**Caenorhabditis elegans Vesicle-fusing ATPase (nsf-1)**

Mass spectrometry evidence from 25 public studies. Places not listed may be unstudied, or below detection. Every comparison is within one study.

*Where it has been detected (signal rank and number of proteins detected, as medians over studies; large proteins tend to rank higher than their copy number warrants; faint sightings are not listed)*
- young adult  rank 760 of 4900 (3 studies, 370 to 870)
- whole animal  rank 910 of 5000 (3 studies, 790 to 930)
- dauer larva  rank 770 of 3100 (1 study)
- embryo  rank 740 of 1900 (1 study)
- larva  rank 980 of 3300 (1 study)
- L4 larva  rank 1000 of 3800 (2 studies, 1000 to 1100)
- whole organism  rank 1300 of 4100 (6 studies, 910 to 1500)
- whole body  rank 1500 of 5100 (6 studies, 570 to 1800)
- intestine  rank 1100 of 2100 (1 study)
- gravid adult  rank 1500 of 3400 (1 study)
- gonad  rank 1700 of 2500 (1 study)

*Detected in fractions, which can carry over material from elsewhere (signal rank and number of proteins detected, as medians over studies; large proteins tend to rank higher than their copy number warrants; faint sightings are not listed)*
- whole-animal lysate, insoluble fraction  rank 260 of 2700 (1 study)
- whole animal, insoluble fraction  rank 610 of 3900 (1 study)
- whole-animal lysate, soluble fraction  rank 640 of 4000 (1 study)
- L4 larva, mitochondria  rank 1200 of 5900 (1 study)

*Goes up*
- day 6 vs day 0, wild type — insoluble protein aggregates from Caenorhabditis elegans — 1.5-fold (n=3)

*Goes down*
- day 5 vs day 1 of adulthood, wild type — whole adult C. elegans worms — 1.6-fold (n=4)

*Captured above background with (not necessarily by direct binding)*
- mitoUFD pull-down vs mitoGFP control pull-down — GFP-Trap pull-downs from mitochondrial fractions of Caenorhabditis elegans day 1 adults — quantified only in mitoUFD bait (n=4)

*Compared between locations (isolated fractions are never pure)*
- gonad vs intestine, single-worm tissue — Caenorhabditis elegans — 3.6-fold lower (n=6)
- gonad vs intestine, tissue pooled from five worms — Caenorhabditis elegans — 2.4-fold lower (n=4)